**Scaffold attachment factor B2 (SAFB2) in Sus scrofa**

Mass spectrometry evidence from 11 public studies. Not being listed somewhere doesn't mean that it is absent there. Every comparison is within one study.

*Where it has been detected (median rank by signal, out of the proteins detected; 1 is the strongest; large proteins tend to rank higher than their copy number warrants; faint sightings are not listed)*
• pancreatic ductal organoids  no. 1000 of 8300 (1 study)
• jejunum  no. 690 of 3500 (1 study)
• ileum  no. 1000 of 3300 (1 study)
• cecum  no. 1300 of 3500 (1 study)
• endometrium  no. 1800 of 5100 (1 study)
• granulosa cells  no. 1900 of 4300 (1 study)
• caudate nucleus  no. 2300 of 5100 (1 study)
• liver  no. 2500 of 5600 (1 study)
• pancreas  no. 2700 of 6500 (2 studies, 2400 to 3000)
• right atrium  no. 2500 of 5200 (1 study)
• right ventricle  no. 2600 of 5000 (1 study)
• duodenum  no. 2300 of 3500 (1 study)
• cerebral cortex  no. 2600 of 4600 (1 study)
• left atrium  no. 2800 of 5200 (1 study)
• left ventricle  no. 3100 of 5000 (1 study)
• anterior pituitary cells  no. 4300 of 6400 (1 study)

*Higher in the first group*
• 6 months vs 0 months old, small-body Lijiang pigs [longissimus dorsi muscle of small-body Lijiang pigs]: 1.8-fold (n=3)